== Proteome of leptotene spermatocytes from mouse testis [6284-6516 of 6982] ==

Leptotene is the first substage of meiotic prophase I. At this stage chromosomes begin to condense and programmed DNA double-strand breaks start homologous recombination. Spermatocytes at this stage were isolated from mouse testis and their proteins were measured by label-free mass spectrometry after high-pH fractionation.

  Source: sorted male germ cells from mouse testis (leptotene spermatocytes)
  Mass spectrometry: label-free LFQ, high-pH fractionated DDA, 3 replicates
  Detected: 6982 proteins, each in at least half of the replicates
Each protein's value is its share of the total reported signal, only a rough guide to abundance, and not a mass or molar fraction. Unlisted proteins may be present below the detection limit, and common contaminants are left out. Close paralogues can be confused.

rank	symbol	abundance (ppm)	seen_in
6284	Pdcl	1.8	3/3
6285	Zdhhc20	1.8	3/3
6286	Mutyh	1.8	3/3
6287	Gpn2	1.8	3/3
6288	Abcb1a	1.8	3/3
6289	Ccdc158	1.8	2/3
6290	Arhgap21	1.8	3/3
6291	Ankrd10	1.8	3/3
6292	Scyl3	1.8	3/3
6293	Fahd1	1.8	3/3
6294	Tmem168	1.7	3/3
6295	Dpep1	1.7	3/3
6296	Eef1akmt1	1.7	3/3
6297	Chst12	1.7	3/3
6298	Rasa3	1.7	3/3
6299	Dcaf15	1.7	3/3
6300	Crppa	1.7	2/3
6301	Amz2	1.7	3/3
6302	Ptgfrn	1.7	3/3
6303	Ptgis	1.7	3/3
6304	Prps2	1.7	3/3
6305	Vezt	1.7	3/3
6306	Chpt1	1.7	2/3
6307	Psd3	1.7	3/3
6308	Usb1	1.7	3/3
6309	Fam219b	1.7	3/3
6310	Cst13	1.7	3/3
6311	Camsap3	1.7	3/3
6312	B4galt5	1.7	3/3
6313	Endov	1.7	3/3
6314	Slc9a1	1.7	3/3
6315	Dclk2	1.7	3/3
6316	Mospd3	1.7	3/3
6317	Eapp	1.7	3/3
6318	Cemip2	1.7	3/3
6319	Clic6	1.7	3/3
6320	Prg4	1.7	2/3
6321	Mblac2	1.7	3/3
6322	Zhx1	1.7	3/3
6323	Rnpep	1.7	2/3
6324	Hps5	1.7	3/3
6325	Mgll	1.7	3/3
6326	Pkig	1.7	3/3
6327	Btbd18	1.7	3/3
6328	Vav3	1.7	3/3
6329	Tesk2	1.7	3/3
6330	Bloc1s3	1.7	3/3
6331	Tspan15	1.7	3/3
6332	Mex3c	1.7	3/3
6333	Sh3gl2	1.7	3/3
6334	Pik3cd	1.7	3/3
6335	Ift43	1.7	3/3
6336	Thnsl2	1.6	3/3
6337	Pabir1	1.6	3/3
6338	Samd4a	1.6	3/3
6339	Tut7	1.6	3/3
6340	Mup2/Mup1/Mup6/…	1.6	3/3
6341	Ppp1r18	1.6	3/3
6342	Rab11a	1.6	2/3
6343	Zbtb17	1.6	3/3
6344	Cd34	1.6	3/3
6345	Tgif2	1.6	3/3
6346	Irf2bp2	1.6	3/3
6347	Pdlim3	1.6	3/3
6348	Emb	1.6	3/3
6349	Rab12	1.6	3/3
6350	Fndc3b	1.6	3/3
6351	Mtus1	1.6	3/3
6352	Cfap97	1.6	3/3
6353	Slc9a8	1.6	3/3
6354	Fbxo11	1.6	3/3
6355	Slc25a46	1.6	3/3
6356	Mon1a	1.6	3/3
6357	Ptprs	1.6	3/3
6358	Trim13	1.6	3/3
6359	Otulinl	1.6	3/3
6360	Ston2	1.6	3/3
6361	Shpk	1.6	3/3
6362	Bcorl1	1.6	3/3
6363	Slc25a51	1.6	3/3
6364	Jam2	1.6	3/3
6365	Dctd	1.6	3/3
6366	Ccdc172	1.6	2/3
6367	Zfp36l2	1.6	3/3
6368	Tmem87b	1.6	3/3
6369	Cers2	1.6	3/3
6370	Smpdl3b	1.6	3/3
6371	Jak2	1.6	3/3
6372	Keap1	1.6	2/3
6373	S100a11	1.6	3/3
6374	Dnmt3l	1.6	3/3
6375	Mark1	1.5	3/3
6376	Tlcd4	1.5	3/3
6377	Map4k4	1.5	3/3
6378	Nudt15	1.5	3/3
6379	Arhgap25	1.5	3/3
6380	Kctd13	1.5	3/3
6381	Agpat3	1.5	2/3
6382	Immp2l	1.5	2/3
6383	Ephx2	1.5	2/3
6384	Gfpt2	1.5	3/3
6385	Tmem161b	1.5	3/3
6386	Septin6	1.5	2/3
6387	Rnf121	1.5	3/3
6388	Usp33	1.5	3/3
6389	Nphp1	1.5	3/3
6390	Rft1	1.5	3/3
6391	Mpdu1	1.5	3/3
6392	Bora	1.5	3/3
6393	Shroom2	1.5	3/3
6394	Sqle	1.5	3/3
6395	Kctd6	1.5	3/3
6396	Talpid3	1.5	3/3
6397	Kif21a	1.5	3/3
6398	Spint1	1.5	3/3
6399	St7	1.5	3/3
6400	Abhd17b	1.5	3/3
6401	Col14a1	1.5	3/3
6402	Nlrp9c	1.5	3/3
6403	Hmg20b	1.5	3/3
6404	Gps2	1.5	3/3
6405	Nfib	1.5	3/3
6406	Cep95	1.5	3/3
6407	Ccdc181	1.5	3/3
6408	Thbs3	1.5	3/3
6409	Myo1f	1.5	3/3
6410	Cd3e	1.5	3/3
6411	Mib2	1.5	3/3
6412	Poli	1.5	3/3
6413	Spata20	1.5	3/3
6414	Repin1	1.4	3/3
6415	Smarcd3	1.4	2/3
6416	Zdhhc3	1.4	3/3
6417	Ccer1	1.4	3/3
6418	Cept1	1.4	3/3
6419	Mlx	1.4	3/3
6420	Ctdnep1	1.4	3/3
6421	Slc25a42	1.4	3/3
6422	Tmod2	1.4	3/3
6423	Fcf1	1.4	2/3
6424	Fam3b	1.4	3/3
6425	Dkkl1	1.4	3/3
6426	Gpr180	1.4	3/3
6427	Lrp8	1.4	3/3
6428	Gmpr	1.4	3/3
6429	F11r	1.4	3/3
6430	Itm2b	1.4	3/3
6431	Znf771	1.4	3/3
6432	Tmem39b	1.4	3/3
6433	Mcph1	1.4	3/3
6434	Sesn3	1.4	3/3
6435	Gfod2	1.4	3/3
6436	Fbxl6	1.4	3/3
6437	Epc2	1.4	3/3
6438	Btbd10	1.4	3/3
6439	Zscan2	1.4	3/3
6440	Glb1	1.4	2/3
6441	Rai1	1.4	3/3
6442	Cpne5	1.4	3/3
6443	Snapc2	1.4	3/3
6444	Pknox1	1.4	3/3
6445	Dus4l	1.4	2/3
6446	Micu1	1.4	3/3
6447	Gnb1l	1.4	3/3
6448	Saraf	1.4	2/3
6449	Zmynd11	1.4	3/3
6450	Prr12	1.4	3/3
6451	Dhrsx	1.4	3/3
6452	Serinc3	1.4	3/3
6453	Kdm4a	1.4	3/3
6454	Plin2	1.4	3/3
6455	Mboat2	1.4	3/3
6456	Bgn	1.4	3/3
6457	Saysd1	1.4	3/3
6458	Cth	1.4	3/3
6459	Kdm5c	1.4	3/3
6460	Zfp809	1.4	3/3
6461	Rab33b	1.4	3/3
6462	Galnt1	1.4	3/3
6463	Ankar	1.4	3/3
6464	Rab2b	1.4	3/3
6465	Igf2bp2	1.3	3/3
6466	F13a1	1.3	3/3
6467	Kiaa0753	1.3	2/3
6468	Card19	1.3	3/3
6469	E2f6	1.3	3/3
6470	Lyrm7	1.3	3/3
6471	Adat1	1.3	3/3
6472	Vill	1.3	3/3
6473	Eef1akmt4	1.3	3/3
6474	Tank	1.3	2/3
6475	Ankrd39	1.3	3/3
6476	Trpt1	1.3	3/3
6477	Stk16	1.3	3/3
6478	Tk2	1.3	3/3
6479	Pradc1	1.3	2/3
6480	Adam24	1.3	2/3
6481	Glyctk	1.3	2/3
6482	Agtpbp1	1.3	3/3
6483	Twnk	1.3	3/3
6484	Sft2d3	1.3	2/3
6485	Ak1	1.3	3/3
6486	Mettl18	1.3	3/3
6487	B2m	1.3	3/3
6488	Q3UE31	1.3	3/3
6489	Camk2b	1.3	3/3
6490	Nacc1	1.3	3/3
6491	Fadd	1.3	3/3
6492	Topaz1	1.3	3/3
6493	Mbd1	1.3	3/3
6494	Pygm	1.3	3/3
6495	Troap	1.3	3/3
6496	Wdr93	1.3	3/3
6497	Coa5	1.3	3/3
6498	Ldah	1.3	3/3
6499	Dmrta1/Dmrta2	1.3	3/3
6500	Sowahc	1.3	3/3
6501	Rnf167	1.3	3/3
6502	Egflam	1.3	3/3
6503	Mtfr1	1.3	3/3
6504	Lypd4	1.3	3/3
6505	Wipf1	1.3	3/3
6506	Dnajc15	1.3	2/3
6507	Wdr24	1.3	3/3
6508	Spef2	1.3	2/3
6509	Slc30a1	1.3	3/3
6510	Rmdn2	1.3	3/3
6511	Atrn	1.3	3/3
6512	Col16a1	1.3	3/3
6513	Phlpp1	1.2	3/3
6514	Hus1	1.2	3/3
6515	Pced1b	1.2	3/3
6516	Cntln	1.2	3/3